Bos taurus TBC1D23 (TBC1 domain family member 23)

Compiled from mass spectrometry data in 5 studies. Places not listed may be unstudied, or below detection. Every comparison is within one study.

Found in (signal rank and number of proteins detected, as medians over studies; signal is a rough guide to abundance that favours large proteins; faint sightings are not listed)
* granulosa cells | rank 1700 of 4100 (1 study)
* submandibular gland | rank 1500 of 3100 (1 study)
* testis | rank 2600 of 4400 (1 study)
* anterior pituitary | rank 2600 of 3800 (1 study)
* myoblasts | rank 3200 of 4800 (1 study)